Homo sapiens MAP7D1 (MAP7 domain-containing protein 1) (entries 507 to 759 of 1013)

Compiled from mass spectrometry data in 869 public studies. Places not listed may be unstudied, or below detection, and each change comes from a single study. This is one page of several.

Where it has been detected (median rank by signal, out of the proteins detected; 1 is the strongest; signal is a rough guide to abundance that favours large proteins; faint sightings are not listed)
  fibroblasts (Homo sapiens with Human betaherpesvirus 5) [#3900 of 6900 (1 study)]
  THP-1 cells (Homo sapiens with Semliki Forest virus) [#3400 of 4900 (1 study)]
  Caco-2 cells (Homo sapiens with Severe acute respiratory syndrome coronavirus 2) [#3800 of 6300 (2 studies, 3400 to 4300)]
  UM-UC-3 cells [#3500 of 5200 (1 study)]
  HepG2 cells [#4200 of 7600 (6 studies, 3300 to 4700)]
  A549-ACE2 cells (Homo sapiens with Severe acute respiratory syndrome-related coronavirus) [#3700 of 5700 (1 study)]
  A549-hACE2 cells [#4000 of 6700 (1 study)]
  peripheral blood leukemia cells [#3700 of 5700 (2 studies, 3600 to 3800)]
  DLD-1 cells [#4700 of 9300 (2 studies, 4600 to 4900)]
  Huh7 cells (Homo sapiens with Severe acute respiratory syndrome coronavirus 2) [#4300 of 7600 (1 study)]
  JeKo-1 cells [#3700 of 5500 (1 study)]
  bone marrow plasma cells [#3800 of 5900 (1 study)]
  U1 cells (Homo sapiens with Human immunodeficiency virus 1) [#4000 of 6400 (1 study)]
  H460 cells [#4100 of 6500 (1 study)]
  LS1034 cells [#4500 of 7900 (1 study)]
  VCaP cells [#4300 of 7100 (1 study)]
  OE33 cells [#3800 of 5500 (1 study)]
  KYSE-270 cells [#4700 of 8300 (1 study)]
  Merkel cell carcinoma xenograft tumor (Homo sapiens with Mus musculus) [#5400 of 11000 (1 study)]
  BE(2)-C cells [#4500 of 7400 (1 study)]
  colon goblet cells [#4300 of 6800 (1 study)]
  GP2d cells [#4400 of 6700 (1 study)]
  WM239A cells [#4600 of 7200 (1 study)]
  OV231 cells [#4900 of 7200 (1 study)]
  colon organoids [#5000 of 7500 (1 study)]
  trophectoderm-like cells [#5500 of 8600 (1 study)]
  SW1463 cells [#5900 of 8600 (1 study)]

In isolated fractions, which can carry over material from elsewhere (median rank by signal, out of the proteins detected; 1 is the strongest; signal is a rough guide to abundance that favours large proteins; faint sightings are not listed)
  HEK293 cells, polysome fractions 11-20 [#160 of 2300 (1 study)]
  monocyte-derived macrophages, cell surface [#200 of 890 (1 study)]
  fibroblasts, organelles [#650 of 6700 (1 study)]
  fibroblasts, organelles (Homo sapiens with Murine respirovirus) [#690 of 6700 (1 study)]
  AC16 cells, extracellular vesicles [#420 of 2000 (1 study)]
  fibroblasts, cytosol [#970 of 6100 (1 study)]
  HEK293 cells, polysome fractions 9-10 [#670 of 2900 (1 study)]
  fibroblasts, cytosol (Homo sapiens with Murine respirovirus) [#1000 of 5900 (1 study)]
  hippocampus, lysis buffer extract [#980 of 4300 (1 study)]
  U2OS cells, microtubule-enriched residue [#800 of 2800 (1 study)]
  hippocampus, RIPA buffer extract [#1000 of 4200 (1 study)]
  cerebral cortex, synaptoneurosomes [#1200 of 5400 (1 study)]
  engineered vascular tissue, ECM-enriched extract (guanidine) [#1400 of 7800 (1 study)]
  iPSC-derived cardiac fibroblast matrix, decellularized extracellular matrix [#1200 of 5700 (1 study)]
  HEK293T cells, extracellular vesicles [#1100 of 4200 (1 study)]
  engineered vascular tissue, soluble extract [#1600 of 8100 (1 study)]
  HEK293T cells, microsomes [#1300 of 5600 (1 study)]
  glioblastoma cells, mitochondria-associated membranes [#1600 of 7500 (1 study)]
  IMR-90 cells, insoluble fraction [#1700 of 7300 (1 study)]
  HEK293F cells, cytoplasm [#1700 of 5700 (1 study)]
  angular gyrus, sarkosyl-insoluble fraction [#2000 of 7500 (1 study)]
  fibroblasts, nucleus (Homo sapiens with Murine respirovirus) [#1900 of 6600 (1 study)]
  fibroblasts, nucleus [#2000 of 6600 (1 study)]

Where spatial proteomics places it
  nucleus (UniProt gives cytoplasm and cytoskeleton) [U2OS cells, NCI-H1975 cells, NCI-H727 cells, THP-1 cells, CFBE41o- cells]

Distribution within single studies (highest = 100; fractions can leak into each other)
  pleura cancer cell lines 100, autonomic ganglia cancer cell lines 92, kidney cancer cell lines 88, urinary tract cancer cells 80, down to endometrium cancer cell lines 30
  BT-549 cells 100, HCC70 cells 88, HCC1187 cells 88, HCC1569 cells 80, down to LCC2 cells 41
  MDA-MB-157 cells 100, SUM149PT cells 100, BT-20 cells 72, HCC38 cells 59, down to T47D cells 36
  cortical neurons 100, neural progenitor cells 63, induced pluripotent stem cells 19
  hepatic stellate cells 100, liver sinusoidal endothelial cells 46, Kupffer cells 27
  foreskin fibroblasts 100, embryoid bodies 77, induced pluripotent stem cells 29
  foreskin fibroblasts 100, embryoid bodies 61, embryonic stem cells 55
  foreskin fibroblasts 100, embryoid bodies 57, embryonic stem cells 47
  SET-2 cells 100, Mono-Mac-6 cells 69, MM6 cells 65, OCI-AML3 cells 55, down to HEL92.1.7 cells 17
  TT cells 100, SU.86.86 cells 84, COR-L24 cells 71, KYSE-270 cells 48
  iPSC-derived endothelial cells 100, HUVEC 73, induced pluripotent stem cells 19
  CAL-33 cells 100, SK-N-AS cells 53, Jurkat cells 47, HEK293T cells 30
  white adipose tissue 100, adipocytes 72, stromal vascular fraction 22
  RPE1 cells 100, U2OS cells 55, HEK293T cells 27, HCT116 cells 26
  HLE cells 100, HLF cells 90, SNU-387 cells 88, PH5CH hepatocytes 80, down to HuH-1 cells 11
  BLM cells 100, LPS141 cells 73, NCI-H2030 cells 64, SK-MEL-147 cells 62, down to MCF7 cells 25
  SW1990 cells 100, MIA PaCa-2 cells 89, PANC-1 cells 86, HPAC cells 34, down to Panc 10.05 cells 17
  U2OS cells 100, GAMG cells 29, K562 cells 25, A549 cells 16, down to LNCaP cells 3
  HLE cells 100, HLF cells 89, SNU-387 cells 88, PH5CH-LTm cells 88, down to HuH-1 cells 11
  NCI-H23 cells culture medium 100, NCI-H1975 cells culture medium 61, NCI-H1437 cells culture medium 23
  GIN8 cells 100, GIN28 cells 85, GIN31 cells 75, astrocytes 49
  JHOC-5 cells 100, KURAMOCHI cells 77, SK-OV-3 cells 66, CaOV3 cells 61, down to IGROV1 cells 14
  fractions of HEK293T cells: microsomes 100, SEC61b-positive ER membrane vesicles 55, whole 35

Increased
  dexamethasone (1 µM, 48 h) vs untreated [human A549 lung adenocarcinoma cells]: 1.5× (n=4)
  doxycycline-induced EWSR1-FLI1 knockdown vs untreated [human A673 Ewing sarcoma cells with doxycycline-inducible EWSR1-FLI1 shRNA]: 1.6× (n=3)
  EBV infection (2 days) vs uninfected [primary B cells isolated from human peripheral blood and cultured]: 1.5× (n=3)
  EBV infection (4 days) vs uninfected [primary B cells isolated from human peripheral blood and cultured]: 1.7× (n=3)
  EBV infection (7 days) vs uninfected [primary B cells isolated from human peripheral blood and cultured]: 1.6× (n=3)
  EBV infection (14 days) vs uninfected [primary B cells isolated from human peripheral blood and cultured]: 1.7× (n=3)
  EBV infection (28 days) vs uninfected [primary B cells isolated from human peripheral blood and cultured]: 1.7× (n=3)
  BT-549 triple-negative breast cancer cells vs non-tumorigenic MCF-10A cells [human BT-549 breast cancer cells vs human MCF-10A breast epithelial cells]: 3.4× (n=9)
  RS-35d (20 µM, 24 h) vs DMSO vehicle [human BxPC-3 pancreatic ductal adenocarcinoma cells]: 1.9× (n=3)
  TNFa-mix vs untreated [human Caco-2 cells]: 2.8× (n=6)
  SARS-CoV-2 infection (24 h) vs mock [human Calu-3 cells]: 1.5× (n=3)
  cortical organoids (IDMA medium) vs undifferentiated iPSCs [10-week cortical organoids differentiated from human induced pluripotent stem cells vs human induced pluripotent stem cells (UCLiOO017-A-1 line)]: 4.2× (n=3)
  cortical organoids (BrainPhys medium) vs undifferentiated iPSCs [10-week cortical organoids differentiated from human induced pluripotent stem cells vs human induced pluripotent stem cells (UCLiOO017-A-1 line)]: 2.9× (n=3)
  embryoid bodies vs iPSCs [embryoid bodies differentiated from human hi12 iPSCs vs human hi12 induced pluripotent stem cells]: 2.4× (n=3)
  toxic epidermal necrolysis vs healthy skin [pan-cytokeratin-positive keratinocytes laser-microdissected from FFPE skin biopsies of people]: 2.5× (n=5)
  neoplastic parenchyma vs histologically healthy acinar parenchyma [microdissected parenchymal regions of pancreas from pancreatic ductal adenocarcinoma patients]: 2.8× (n=9)
  invasive carcinoma vs FOXJ1-negative epithelium [laser-microdissected epithelial cells from human fallopian tube lesions and high-grade serous carcinoma]: 1.6× (n=6)
  TGFB1 (10 ng/mL, 48 h) vs untreated [human HCCLM3 hepatocellular carcinoma cells]: 1.6× (n=3)
  formalin fixation vs fresh-frozen, 120 min heat incubation [human HEK293 cells]: 20× (n=4)
  chronic heat stress 39 °C for 4 days vs 37 °C, wild type [human HEK293T cells]: 1.7× (n=3)
  chronic heat stress 39 °C for 4 days vs 37 °C, Hsp90α knockout [human HEK293T cells]: 1.7× (n=3)
  sodium butyrate plus IL-5 (5 days) vs undifferentiated [human HL-60 clone 15 cells]: 1.7× (n=4)
  MERS-CoV infection (24 h) vs mock [human Huh7 hepatoma cells]: 1.3× (n=3)
  induced hepatocytes vs iPSCs, both control [induced hepatocytes differentiated from human iPSCs in culture vs human induced pluripotent stem cells]: 1.7× (n=5)
  Ngn2-induced neurons (18 days) vs hiPSCs [human hiPSC-derived Ngn2-induced neurons vs human hiPSCs]: 9.3× (n=2)
  day 2 vs day 0 of neuronal differentiation [H9 human embryonic stem cells differentiating into induced neurons by NGN2 induction]: 1.3× (n=2)
  day 6 vs day 0 of neuronal differentiation [H9 human embryonic stem cells differentiating into induced neurons by NGN2 induction]: 1.6× (n=2)
  day 8 vs day 0 of neuronal differentiation [H9 human embryonic stem cells differentiating into induced neurons by NGN2 induction]: 1.7× (n=2)
  day 10 vs day 0 of neuronal differentiation [H9 human embryonic stem cells differentiating into induced neurons by NGN2 induction]: 1.8× (n=2)
  day 12 vs day 0 of neuronal differentiation [H9 human embryonic stem cells differentiating into induced neurons by NGN2 induction]: 2× (n=2)
  9 days of differentiation vs undifferentiated iPSCs [human iPSC-derived NGN2-induced glial-free excitatory neurons (igNeurons) differentiated from iPSCs]: 1.9× (n=3)
  day 15 vs day 9 of differentiation [human iPSC-derived NGN2-induced glial-free excitatory neurons (igNeurons) differentiated from iPSCs]: 1.8× (n=3)
  day 40 neurons vs undifferentiated iPSCs [human iPSC-derived NGN2-induced glial-free excitatory neurons (igNeurons) differentiated from iPSCs]: 3.7× (n=3)
  day 7 of neuronal induction vs undifferentiated iPSCs [human iPSC-derived cells carrying doxycycline-inducible NGN2, cultured feeder-free]: 1.8× (n=3)
  day 14 of neuronal induction vs undifferentiated iPSCs [human iPSC-derived cells carrying doxycycline-inducible NGN2, cultured feeder-free]: 1.7× (n=3)
  JC polyomavirus infection (day 21) vs mock infection [small extracellular vesicles from the supernatant of human iPSC-derived astrocytes]: 1.7× (n=4)
  JC polyomavirus infection (day 28) vs mock infection [small extracellular vesicles from the supernatant of human iPSC-derived astrocytes]: 2× (n=4)
  iPSC-derived endothelial cells (day 21) vs undifferentiated iPSCs [human iPSC-derived endothelial cells vs human induced pluripotent stem cells]: 4.8× (n=3)
  day 17 of differentiation vs day 0 [human induced pluripotent stem cells differentiated into keratinocytes in culture]: 2.3× (n=5)
  day 3 of neuronal differentiation vs undifferentiated iPSCs [human KOLF2.1J iPSCs differentiated into neurons in culture]: 1.7× (n=5)
  day 7 of neuronal differentiation vs undifferentiated iPSCs [human KOLF2.1J iPSCs differentiated into neurons in culture]: 2.7× (n=5)
  day 10 of neuronal differentiation vs undifferentiated iPSCs [human KOLF2.1J iPSCs differentiated into neurons in culture]: 2.7× (n=5)
  day 14 of neuronal differentiation vs undifferentiated iPSCs [human KOLF2.1J iPSCs differentiated into neurons in culture]: 2.7× (n=5); this study has 2 more such comparisons
  day 5 vs day 0 of doxycycline-induced NGN3 differentiation [human NGN3-inducible iPSC-derived neurons (NGN3m line) differentiated in culture]: 3.7× (n=3)
  day 5 vs day 3 of doxycycline-induced NGN3 differentiation [human NGN3-inducible iPSC-derived neurons (NGN3m line) differentiated in culture]: 3.1× (n=3)
  day 4 of differentiation vs day 0 iPSCs [human Ff-I01 iPSCs differentiated into hepatocyte-like cells in 2D culture]: 2.2× (n=2)
  day 7 of differentiation vs day 0 iPSCs [human Ff-I01 iPSCs differentiated into hepatocyte-like cells in 2D culture]: 1.6× (n=3)
  day 9 of differentiation vs day 0 iPSCs [human Ff-I01 iPSCs differentiated into hepatocyte-like cells in 2D culture]: 1.9× (n=3)
  day 11 of differentiation vs day 0 iPSCs [human Ff-I01 iPSCs differentiated into hepatocyte-like cells in 2D culture]: 2× (n=3)
  day 13 of differentiation vs day 0 iPSCs [human Ff-I01 iPSCs differentiated into hepatocyte-like cells in 2D culture]: 1.6× (n=3)
  differentiation day 3 (72 h) vs proliferating myoblasts (day -1) [immortalized human KM155C25 skeletal muscle satellite cells]: 1.3× (n=3)
  differentiation day 4 (96 h) vs proliferating myoblasts (day -1) [immortalized human KM155C25 skeletal muscle satellite cells]: 1.5× (n=3)
  10 nM R1881 vs ethanol vehicle [human LNCaP cells grown in charcoal-stripped serum medium]: 3.1× (n=3)
  day 15 of differentiation vs day 0, wild type [human LUHMES cells differentiated towards neurons in culture]: 2.9× (n=3)
  M1 macrophages vs monocytes [monocyte-derived myeloid cells from healthy human blood donors vs monocytes from healthy human blood donors]: 4.1× (n=3)
  M2 macrophages vs monocytes [monocyte-derived myeloid cells from healthy human blood donors vs monocytes from healthy human blood donors]: 4.9× (n=3)
  TGF-β1 (10 days) vs untreated [human MCF10A cells]: 1.8× (n=2)
  FGF2 (24 h) vs control [human MCF-7 breast cancer cells]: quantified only in FGF2 24 h (n=3)
  FGF4 (24 h) vs control [human MCF-7 breast cancer cells]: quantified only in FGF4 24 h (n=3)
  MDA-MB-231 triple-negative breast cancer cells vs non-tumorigenic MCF-10A cells [human MDA-MB-231 breast cancer cells vs human MCF-10A breast epithelial cells]: 2.4× (n=9)
  formalin-fixed paraffin-embedded vs fresh frozen preservation [WHO grade I meningioma tumour tissue from patients]: 1.6× (n=8)
  doxycycline-induced EWSR1-FLI1 knockdown vs untreated [human MHH-ES-1 Ewing sarcoma cells with doxycycline-inducible EWSR1-FLI1 shRNA]: 1.7× (n=3)
  neural progenitor cells vs pluripotent stem cells [neural progenitor cells differentiated from human induced pluripotent stem cells vs human induced pluripotent stem cells]: 3× (n=6)
  STAU1 knockdown vs control [human RD embryonal rhabdomyosarcoma cells]: 1.9× (n=3)
  12 h after enzymatic dissociation vs undissociated monolayer [human induced pluripotent stem cell-derived retinal pigment epithelium monolayers]: 1.7× (n=3)
  48 h after enzymatic dissociation vs undissociated monolayer [human induced pluripotent stem cell-derived retinal pigment epithelium monolayers]: 1.5× (n=3)
  retinoic acid (7 days) vs vehicle [human SH-SY5Y neuroblastoma cells]: quantified only in RA 7 d (n=3)
  differentiated vs undifferentiated, wild type [human SH-SY5Y neuroblastoma cells]: 1.8× (n=3)
  500 nM decitabine vs untreated [human SKOV3-IP1 ovarian cancer cells]: 1.7× (n=3)
  Semliki Forest virus infection vs mock [human THP-1 cells]: 2.5× (n=4)
  PMA-differentiated M0 macrophages vs undifferentiated THP-1 monocytes [PMA-differentiated human THP-1 macrophages vs human THP-1 cells]: 1.6× (n=3)
  2% DMSO vs N2B27 medium without DMSO [human naive pluripotent stem cells differentiated in 2D culture toward trophectoderm]: 4.1×
  laminar shear stress vs static [human umbilical vein endothelial cells (HUVEC) cultured under flow or static conditions]: 1.6× (n=4)
  1 nM R1881 for 14 h vs DMSO [human VCaP prostate cancer cells after 2 days in hormone-deprived medium]: 1.8× (n=3)
  1 nM R1881 for 28 h vs DMSO [human VCaP prostate cancer cells after 2 days in hormone-deprived medium]: 2.4× (n=3)

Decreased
  6 Gy irradiation (48 h) vs untreated, in PBRM1 knockout cells [human 1BR3-hTERT immortalized fibroblasts]: 1.4× (n=2)
  22Rv1 prostate cancer cells vs benign RWPE-1 cells, both in MEM [human 22Rv1 prostate cancer cells vs human RWPE-1 benign prostate epithelial cells]: 3.4× (n=3)
  CR-1-31-B (10 nM, 36 h) vs DMSO [BRAF-inhibitor-resistant human A375R melanoma cells selected with PLX4032]: 1.6× (n=4)
  actinomycin D + nutlin-3a vs untreated [human A549 lung carcinoma cells (lysate)]: 2.4× (n=3)
  30 days of differentiation vs undifferentiated stem cells [human neocortex-derived neuroepithelial stem cell cultures]: 2.4× (n=3)
  60 days of differentiation vs undifferentiated stem cells [human neocortex-derived neuroepithelial stem cell cultures]: 8.1× (n=3)
  90 days of differentiation vs undifferentiated stem cells [human neocortex-derived neuroepithelial stem cell cultures]: 2.1× (n=3)
  120 days of differentiation vs undifferentiated stem cells [human neocortex-derived neuroepithelial stem cell cultures]: 2.4× (n=2)
  orthochromatic stage vs polychromatophilic stage [FACS-sorted erythroid cells from in vitro differentiation of human CD34+ hematopoietic stem and progenitor cells]: 2.8× (n=4)
  narciclasine (24 h) vs DMSO [human HMC3 microglial cells]: 1.6× (n=3)
  Torin2 (24 h) vs DMSO [human HMC3 microglial cells]: 1.5× (n=3)
  poliovirus (4 h) vs mock [polysomes isolated from human Huh7 cells]: quantified only in Mock (n=3)
  day 1 vs day 0 of doxycycline-induced NGN3 differentiation [human NGN3-inducible iPSC-derived neurons (NGN3m line) differentiated in culture]: 1.6× (n=3)
  ATP6V1E1 knockdown vs non-targeting control [lysosomes isolated by Lyso-IP from human K562 CRISPRi cells (total lysosomal extract)]: 2.2× (n=3)
  hypoxia (1% O2, 48 h) vs normoxia at day 20 [iPSC-derived kidney organoids at day 20 of differentiation]: 1.5× (n=4)
  LNCaP prostate cancer cells vs benign RWPE-1 cells, both in MEM [human LNCaP prostate cancer cells vs human RWPE-1 benign prostate epithelial cells]: 2.7× (n=3)
  STARD7 shRNA knockdown vs control shRNA [human MCF7 breast cancer cells]: 1.9× (n=3)
  interferon gamma (M1 polarisation) vs M-CSF-only control [surface proteins of human monocyte-derived macrophages differentiated in culture from CD14+ blood monocytes]: 2.1× (n=2)
  ALKAL2 with lorlatinib vs ALKAL2 alone, 24 h [human NB1 neuroblastoma cells]: 1.5× (n=2)
  IFN-γ (48 h) vs no IFN-γ, both with negative control siRNA [human NCI-H1944 lung adenocarcinoma cells]: 1.5× (n=3)
  IFN-γ (48 h) vs no IFN-γ, both with PTP4A1 siRNA [human NCI-H1944 lung adenocarcinoma cells]: 1.5× (n=3)
  compound T (48 h) vs DMSO [human NCI-H660 cells]: 2.1× (n=3)
  day 59 duct-like organoids vs day 13 pancreatic progenitors [pancreatic cells differentiated in vitro from human embryonic stem cell line HUES8]: 1.5× (n=3)
  PC3 prostate cancer cells vs benign RWPE-1 cells, both in MEM [human PC3 prostate cancer cells vs human RWPE-1 benign prostate epithelial cells]: 1.8× (n=3)
  day 18 vs day 0 of neuronal induction, 3D culture [human ReNcell neural stem cells differentiated into neurons]: 1.3× (n=2)
  KSFM vs MEM culture medium in RWPE-1 cells [human RWPE-1 benign prostate epithelial cells]: 2.3× (n=3)
  rosiglitazone vs DMSO (8 days) [in vitro differentiated human SGBS adipocytes]: 1.7× (n=3)
  10 µM TBBPA vs DMSO (8 days) [in vitro differentiated human SGBS adipocytes]: 2× (n=4)
  hypoxia vs normoxia, both at pH 6.4 [human SW1222 colorectal cancer cells]: 1.9× (n=3)
  acidic pH 6.4 vs pH 7.4, both in hypoxia [human SW1222 colorectal cancer cells]: 1.6× (n=3)
  chronic vs acute stimulation at day 8 [in vitro stimulated primary human T cells]: 1.9× (n=3)
  MVA infection (12 h) vs mock-infected (12 h) [PMA-differentiated human THP-1 macrophages]: 1.4× (n=2)
  MVA infection with cytosine arabinoside (12 h) vs mock-infected (12 h) [PMA-differentiated human THP-1 macrophages]: 1.4× (n=2)
  etoposide-resistant WERI-ETOR vs parental WERI-RB1 [human WERI-RB1 retinoblastoma cells]: 2.2× (n=5)

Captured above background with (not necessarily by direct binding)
  RUNX1 Leu276 peptide pull-down vs beads only [synthetic peptide pull-downs from human A375 melanoma cell lysate]: 2.8× (n=3)
  V5-CT45 pull-down vs V5 alone [anti-V5 pull-downs from human COV318 ovarian cancer cells]: 2.7× (n=3)
  full-length MKLP2-GFP pull-down vs GFP alone [GFP pull-downs from human cells]: 7.7× (n=3)
  LNA phosphorothioate SSO pull-down vs beads alone [streptavidin bead pull-downs from lysates of differentiated human KM571 muscle cells]: quantified only in LNA SSO (n=3)
  2'MOE phosphorothioate SSO pull-down vs beads alone [streptavidin bead pull-downs from lysates of differentiated human KM571 muscle cells]: quantified only in 2'MOE SSO (n=3)
  tcDNA phosphorothioate SSO pull-down vs beads alone [streptavidin bead pull-downs from lysates of differentiated human KM571 muscle cells]: quantified only in tcDNA SSO (n=3)
  tcDNA TSB-C1 pull-down vs beads alone [streptavidin bead pull-downs from lysates of differentiated human KM571 muscle cells]: quantified only in tcDNA TSB-C1 (n=3)
  tcDNA TSB-T3 pull-down vs beads alone [streptavidin bead pull-downs from lysates of differentiated human KM571 muscle cells]: quantified only in tcDNA TSB-T3 (n=3)
  ADAR1 p110 wild-type bait vs GFP control bait, no interferon [tagged-bait pull-downs from human Flp-In T-REx 293 cells]: quantified only in p110 WT untreated (n=3)
  ADAR1 p150 wild-type bait vs GFP control bait, no interferon [tagged-bait pull-downs from human Flp-In T-REx 293 cells]: quantified only in p150 WT untreated (n=2)
  ADAR1 p110 wild-type bait vs GFP control bait, interferon treated [tagged-bait pull-downs from human Flp-In T-REx 293 cells]: quantified only in p110 WT IFN (n=3)
  ADAR1 p150 wild-type bait vs GFP control bait, interferon treated [tagged-bait pull-downs from human Flp-In T-REx 293 cells]: quantified only in p150 WT IFN (n=3)
  wild-type iRhom2-3xHA pull-down vs GFP control [anti-HA immunoprecipitates from human HEK293 cells stably expressing GFP or HA-tagged mouse iRhom2]: quantified only in wild-type iRhom2 (n=3)
  wild-type FUBI-eS30-StHA pull-down vs HASt-GFP pull-down [StrepTactin pull-downs from human HEK293 Flp-In T-REx cells]: quantified only in FUBI-eS30 WT (n=3)
  G73,74A FUBI-eS30-StHA pull-down vs HASt-GFP pull-down [StrepTactin pull-downs from human HEK293 Flp-In T-REx cells]: quantified only in G73,74A mutant (n=3)
  G74V FUBI-eS30-StHA pull-down vs HASt-GFP pull-down [StrepTactin pull-downs from human HEK293 Flp-In T-REx cells]: quantified only in G74V mutant (n=3)
  EPOP C-terminal mutant pull-down vs GFP alone [anti-FLAG pull-downs from human HEK293 cells stably expressing FLAG-HA-EPOP vs anti-FLAG pull-downs from human HEK293 cells stably expressing FLAG-HA-GFP]: quantified only in EPOP Cterm mutant (n=4)
  anti-ADAR1 IP vs IgG IP [anti-ADAR1 pull-downs from human Flp-In T-REx 293 cells vs anti-IgG pull-downs from human Flp-In T-REx 293 cells]: quantified only in ADAR1 IP (n=6)
  GFP-Scribble pull-down vs GFP alone [anti-GFP pull-downs from human HEK293 cells transfected with GFP or GFP-Scribble]: quantified only in GFP-Scribble (n=3)
  Flag-GNL3 pull-down vs Flag vector control pull-down [anti-Flag pull-downs from human HEK293 cells stably expressing Flag vector or Flag-GNL3]: quantified only in Flag-GNL3 (n=3)
  anti-CCT3 IP vs mock IgG IP, nuclear fraction [pull-downs from the nuclear fraction of DSP-crosslinked human HEK293-F cells]: quantified only in nucleus CCT3 (n=4)
  wild-type eGFP-FUS co-IP vs FLAG-eGFP control co-IP [anti-GFP co-IPs from human HEK293T cells expressing eGFP-tagged proteins]: quantified only in WT FUS (n=3)
  organic solvent extraction of cross-linked nucleic acid-protein complexes vs total cell lysate [human 293T cells]: 3.4× (n=3)
  GFP-TRIB3 pull-down vs GFP alone [anti-GFP pull-downs from human HEK293T cells transiently expressing GFP-fusion proteins]: 10× (n=3)
  GFP-TRIB3 N-terminal deletion pull-down vs GFP alone [anti-GFP pull-downs from human HEK293T cells transiently expressing GFP-fusion proteins]: 14× (n=3)
  GFP-TRIB3 C-terminal deletion pull-down vs GFP alone [anti-GFP pull-downs from human HEK293T cells transiently expressing GFP-fusion proteins]: 14× (n=3)
  CEP70 CC1-2 fragment pull-down vs RAF1 control pull-down [anti-FLAG pull-downs from human HEK293T cells transfected with N-terminal Strep-Flag-tagged constructs]: quantified only in CEP70 CC1-2 (n=6)
  K1 anti-dsRNA antibody pull-down vs control, after RNase T1 treatment [anti-dsRNA antibody pull-downs from RNase T1-treated human HEK293T cell lysate]: 8.3× (n=4)
  Flag-YTHDC1 pull-down vs empty vector pull-down [anti-FLAG pull-downs from human HEK293T cells]: 3.5× (n=3)
  anti-DCAF1 pull-down vs IgG pull-down, VPR08 (150)-treated cells [immunoprecipitates from human JJN3 myeloma cells]: 3.7× (n=3)
  anti-DCAF1 pull-down vs IgG pull-down, VPR08 (300)-treated cells [immunoprecipitates from human JJN3 myeloma cells]: 2.3× (n=3)
  GFP-PRICKLE1 pull-down vs GFP alone [anti-GFP pull-downs from human MDA-MB-231 breast cancer cells stably expressing GFP or GFP-PRICKLE1]: quantified only in GFP-PRICKLE1 (n=2)
  EVI1 IP vs IgG IP, in 4x PLASS control cells [anti-EVI1 immunoprecipitates from nuclear lysates of human MUTZ3 cells vs IgG control immunoprecipitates from nuclear lysates of human MUTZ3 cells]: quantified only in EVI1 IP PLASS (n=3)
  EVI1 IP vs IgG IP, in 4x PLDLS cells [anti-EVI1 immunoprecipitates from nuclear lysates of human MUTZ3 cells vs IgG control immunoprecipitates from nuclear lysates of human MUTZ3 cells]: quantified only in EVI1 IP PLDLS (n=3)
  TMEM9B-AS1 RNA pull-down vs negative control RNA pull-down [RNA pull-downs from differentiated primary human skeletal muscle myotubes]: quantified only in TMEM9B-AS1 RNA (n=3)
  anti-PCGF6 pull-down vs rabbit IgG, DMSO-treated cells [RIME pull-downs from human OCI-Ly7 lymphoma cells]: quantified only in PCGF6 DMSO (n=4)
  HA-NPHP4 wild-type pull-down vs HA-GFP alone [anti-HA pull-downs from human SK-N-BE2 neuroblastoma cells expressing HA-tagged proteins]: 3.3× (n=4)
  HA-NPHP4 S862N pull-down vs HA-GFP alone [anti-HA pull-downs from human SK-N-BE2 neuroblastoma cells expressing HA-tagged proteins]: 4× (n=4)
  poly(I:C) vs poly(C) [nucleic acid affinity pull-downs from lysates of human THP-1 cells]: 40× (n=4)
  ARID1A antibody pull-down vs IgG control [anti-ARID1A co-immunoprecipitations from human UROtsa urothelial cells]: 9.5× (n=3)

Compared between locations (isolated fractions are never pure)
  late vs early endosomes, infected without amphotericin B [Homo sapiens A549 cells]: 1.8× lower (n=3)
  primary adipocytes vs stromal vascular fraction [Homo sapiens]: 3.2× higher (n=7)
  cancer-associated fibroblasts vs cancer cell lines [Homo sapiens]: 2.4× higher (n=3)
  nucleus vs cytosol, resting cells [Homo sapiens CD4+ T cells]: 2.3× lower (n=3)
  membrane/organelle fraction vs cytosol, resting cells [Homo sapiens CD4+ T cells]: 2× lower (n=3)
  isolated cerebral vessels vs bulk cortical tissue [cortical brain tissue of healthy adult humans]: 5.7× lower (n=4)
  cultured fibroblasts vs cultured keratinocytes [Homo sapiens]: 2.7× lower (n=5)
  epithelium overlying fibroblastic foci vs IPF alveoli [laser-capture microdissected formalin-fixed lung tissue from humans]: 7.2× lower (n=11)
  fibroblastic foci vs IPF alveoli [laser-capture microdissected formalin-fixed lung tissue from humans]: 61× lower (n=12)
  fibroblasts vs iPSCs [Homo sapiens]: 3.2× higher (n=3)
  foreskin fibroblasts vs H9 embryonic stem cells [Homo sapiens]: 1.8× higher (n=3)
  foreskin fibroblasts vs HS980 embryonic stem cells [Homo sapiens]: 2.1× higher (n=3)
  nuclear fraction vs cytoplasmic fraction [Homo sapiens HEK293F cells]: 1.7× lower (n=4)
  microsomes vs cell lysate [human HEK293T cells expressing cleavable epitope-tagged REEP5]: 1.5× higher (n=3)
  microsomes vs cell lysate [human HEK293T cells expressing cleavable epitope-tagged SEC61b]: 2.6× higher (n=3)
  hepatic stellate cells vs hepatocytes [Homo sapiens]: quantified only in Stellate cells (n=3)
  HepG2 cells vs PH5CH hepatocytes [Homo sapiens]: 6× lower (n=3)
  HUVECs vs iPSCs [Homo sapiens]: 3.7× higher (n=3)
  hiPS cells vs HEK293 cells, both carrying inducible KRAB-dCas9 [Homo sapiens]: 1.9× higher (n=3)
  neurites vs somata, wild-type ZNF804A [Homo sapiens iPSC-derived cortical neurons]: 3× higher (n=5)
  KURAMOCHI vs OVSAHO cells [Homo sapiens]: 1.9× higher (n=6)
  KURAMOCHI vs NIHOVCAR3 cells [Homo sapiens]: 3.3× higher (n=6)
  hSYN1::dTomato+ neurons vs SOX2::EGFP+ progenitors at day 40 [Homo sapiens]: 1.4× higher (n=3)
  extruded nanovesicles vs whole cell lysate [Homo sapiens trophectoderm stem cells]: 2× lower (n=5)
  whole adipose tissue vs stromal vascular fraction [Homo sapiens]: 4.3× higher (n=7)

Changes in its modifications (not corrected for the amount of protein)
  S112 phosphorylation (Q3KQU3): CRP-XL (10 µg/ml, 5 min) vs resting [washed blood platelets from healthy adult volunteers]: 1.4× lower (n=5)
  S112 phosphorylation (Q3KQU3): 2 µM rosiglitazone vs solvent control [differentiated human SGBS adipocytes at day 12]: 1.9× lower (n=4)
  S112 phosphorylation (Q3KQU3): 4 days vs 0 min of differentiation [human pluripotent stem cells differentiating into cerebral organoids]: 2.7× higher (n=4)
  S112 phosphorylation (Q3KQU3): 8 days vs 0 min of differentiation [human pluripotent stem cells differentiating into cerebral organoids]: 2.6× higher (n=4)
  S113 phosphorylation (Q3KQU3): hypoxia and glucose deprivation vs normoxia and glucose-replete [human 5637 bladder cancer cells]: 3.3× lower (n=3)